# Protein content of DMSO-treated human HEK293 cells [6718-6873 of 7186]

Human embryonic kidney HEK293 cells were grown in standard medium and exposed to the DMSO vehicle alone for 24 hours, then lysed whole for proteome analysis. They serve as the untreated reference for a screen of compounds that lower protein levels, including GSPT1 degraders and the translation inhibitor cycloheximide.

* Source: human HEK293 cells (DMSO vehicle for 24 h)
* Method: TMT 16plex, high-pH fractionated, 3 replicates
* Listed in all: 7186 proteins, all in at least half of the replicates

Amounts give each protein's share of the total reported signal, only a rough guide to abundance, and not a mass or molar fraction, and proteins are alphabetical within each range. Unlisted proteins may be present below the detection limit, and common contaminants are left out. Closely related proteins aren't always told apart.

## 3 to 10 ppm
* ABHD15 Protein ABHD15
* ADCY3 Adenylate cyclase type 3
* ADCY6/ADCY5 Adenylate cyclase type 6
* ADGRG6 Adhesion G-protein coupled receptor G6
* ARL13B ADP-ribosylation factor-like protein 13B
* ARSB Arylsulfatase B
* ATXN7L3B Ataxin-7-like protein 3B
* BBS1 BBSome complex member BBS1
* BBS2 BBSome complex member BBS2
* BET1L BET1-like protein
* BLOC1S6 Biogenesis of lysosome-related organelles complex 1 subunit 6
* BTBD9 BTB/POZ domain-containing protein 9
* C19orf12 Protein C19orf12
* CABLES1 CDK5 and ABL1 enzyme substrate 1
* CAPN15 Calpain-15
* CARD19 Caspase recruitment domain-containing protein 19
* CASP10 Caspase-10
* CAV2 Caveolin-2
* CDC42EP1 Cdc42 effector protein 1
* CDK11A Cyclin-dependent kinase 11A
* CDKN2C Cyclin-dependent kinase 4 inhibitor C
* CEBPZOS Protein CEBPZOS
* CECR2 Chromatin remodeling regulator CECR2
* CENPK Centromere protein K
* CENPT Centromere protein T
* CEP170B Centrosomal protein of 170 kDa protein B
* CHFR E3 ubiquitin-protein ligase CHFR
* CHPF Chondroitin sulfate synthase 2
* CLMN Calmin
* CMTM4 CKLF-like MARVEL transmembrane domain-containing protein 4
* CNOT6 CCR4-NOT transcription complex subunit 6
* COMMD8 COMM domain-containing protein 8
* CPAP Centrosomal P4.1-associated protein
* CRTC3 CREB-regulated transcription coactivator 3
* CRYBG1 Beta/gamma crystallin domain-containing protein 1
* CUL9 Cullin-9
* CYBC1 Cytochrome b-245 chaperone 1
* DCAF5 DDB1- and CUL4-associated factor 5
* DERPC Decreased expression in renal and prostate cancer protein
* DOLK Dolichol kinase
* DYNC2LI1 Cytoplasmic dynein 2 light intermediate chain 1
* EBP 3-beta-hydroxysteroid-Delta(8),Delta(7)-isomerase
* ERF ETS domain-containing transcription factor ERF
* ERRFI1 ERBB receptor feedback inhibitor 1
* FAM171A1 Protein FAM171A1
* FAM200C Protein FAM200C
* FAM234A Protein FAM234A
* FBLL1 RNA 2'-O-methyltransferase FBLL1
* FMC1 Protein FMC1 homolog
* FTL Ferritin light chain
* FUT8 Alpha-(1,6)-fucosyltransferase
* GALC Galactocerebrosidase
* GMIP GEM-interacting protein
* GPRIN3 G protein-regulated inducer of neurite outgrowth 3
* GTPBP8 GTP-binding protein 8
* HIGD2A HIG1 domain family member 2A, mitochondrial
* HMGXB3 HMG domain-containing protein 3
* HOXA11 Homeobox protein Hox-A11
* HSD17B8 (3R)-3-hydroxyacyl-CoA dehydrogenase
* ICE1 Little elongation complex subunit 1
* INO80E INO80 complex subunit E
* ITM2B Integral membrane protein 2B
* KCMF1 E3 ubiquitin-protein ligase KCMF1
* KDM8 Bifunctional peptidase and arginyl-hydroxylase JMJD5
* KIF13A Kinesin-like protein KIF13A
* KLHL12 Kelch-like protein 12
* KPTN KICSTOR complex protein kaptin
* LAMB2 Laminin subunit beta-2
* LAMTOR4 Ragulator complex protein LAMTOR4
* LPIN3 Phosphatidate phosphatase LPIN3
* MARF1 Meiosis regulator and mRNA stability factor 1
* MCM9 DNA helicase MCM9
* MED13L Mediator of RNA polymerase II transcription subunit 13-like
* METTL21A Protein N-lysine methyltransferase METTL21A
* METTL9 Protein-L-histidine N-pros-methyltransferase
* MICAL2 [F-actin]-monooxygenase MICAL2
* MIGA2 Mitoguardin 2
* MLX Max-like protein X
* MMADHC Cobalamin trafficking protein CblD
* MPDU1 Mannose-P-dolichol utilization defect 1 protein
* MRGBP MRG/MORF4L-binding protein
* MSRB2 Methionine-R-sulfoxide reductase B2, mitochondrial
* MTCL1 Microtubule cross-linking factor 1
* MTRFR Mitochondrial translation release factor in rescue
* NHLRC3 NHL repeat-containing protein 3
* ODF2 Outer dense fiber protein 2
* OPHN1 Oligophrenin-1
* PAFAH2 Platelet-activating factor acetylhydrolase 2, cytoplasmic
* PARP9 Protein mono-ADP-ribosyltransferase PARP9
* PHF21A PHD finger protein 21A
* PLCB4 1-phosphatidylinositol 4,5-bisphosphate phosphodiesterase beta-4
* PLEKHF2 Pleckstrin homology domain-containing family F member 2
* POLE4 DNA polymerase epsilon subunit 4
* POM121C Nuclear envelope pore membrane protein POM 121C
* POMT2 Protein O-mannosyl-transferase 2
* PPCDC Phosphopantothenoylcysteine decarboxylase
* PRKAB2 5'-AMP-activated protein kinase subunit beta-2
* PRKAG2 5'-AMP-activated protein kinase subunit gamma-2
* PROSER3 Proline and serine-rich protein 3
* PTEN Phosphatidylinositol 3,4,5-trisphosphate 3-phosphatase and dual-specificity protein phosphatase PTEN
* PTPRJ Receptor-type tyrosine-protein phosphatase eta
* PWWP2A PWWP domain-containing protein 2A
* PYCR1 Pyrroline-5-carboxylate reductase 1, mitochondrial
* RAB8B Ras-related protein Rab-8B
* RAD54L2 Helicase ARIP4
* RBFA Putative ribosome-binding factor A, mitochondrial
* RBIS Ribosomal biogenesis factor
* RBM41 RNA-binding protein 41
* REEP6 Receptor expression-enhancing protein 6
* REPS2 RalBP1-associated Eps domain-containing protein 2
* RERE Arginine-glutamic acid dipeptide repeats protein
* RFWD3 E3 ubiquitin-protein ligase RFWD3
* RLF Zinc finger protein Rlf
* RUFY3 Protein RUFY3
* SAP30 Histone deacetylase complex subunit SAP30
* SAP30L Histone deacetylase complex subunit SAP30L
* SAV1 Protein salvador homolog 1
* SCML1 Sex comb on midleg-like protein 1
* SEC61G Protein transport protein Sec61 subunit gamma
* SENP2 Sentrin-specific protease 2
* SLC11A2 Natural resistance-associated macrophage protein 2
* SLC16A7 Monocarboxylate transporter 2
* SLC1A3 Excitatory amino acid transporter 1
* SLC22A5 Organic cation/carnitine transporter 2
* SLC25A40 Mitochondrial glutathione transporter SLC25A40
* SLC7A6 Y+L amino acid transporter 2
* SMIM13 Small integral membrane protein 13
* SMTN Smoothelin
* SNAP91 Clathrin coat assembly protein AP180
* SRXN1 Sulfiredoxin-1
* STK17B Serine/threonine-protein kinase 17B
* STON1 Stonin-1
* TCF3 Transcription factor E2-alpha
* TCTN3 Tectonic-3
* TENT2 Poly(A) RNA polymerase GLD2
* TMEM120A Transmembrane protein 120A
* TMEM68 DGAT1/2-independent enzyme synthesizing storage lipids
* TMEM94 Transmembrane protein 94
* TMT1A Thiol S-methyltransferase TMT1A
* TNKS2/TNKS Poly [ADP-ribose] polymerase tankyrase-2
* TOR2A Torsin-2A
* TPGS2 Tubulin polyglutamylase complex subunit 2
* TPPP Tubulin polymerization-promoting protein
* TTC17 Tetratricopeptide repeat protein 17
* VASN Vasorin
* VMA22 Vacuolar ATPase assembly protein VMA22
* WNK3 Serine/threonine-protein kinase WNK3
* XYLT2 Xylosyltransferase 2
* ZBTB1 Zinc finger and BTB domain-containing protein 1
* ZEB1 Zinc finger E-box-binding homeobox 1
* ZFP64 Zinc finger protein 64
* ZNF100 Zinc finger protein 100
* ZNF148 Zinc finger protein 148
* ZNF503 Zinc finger protein 503
* ZNF668 Zinc finger protein 668
* ZNFX1 NFX1-type zinc finger-containing protein 1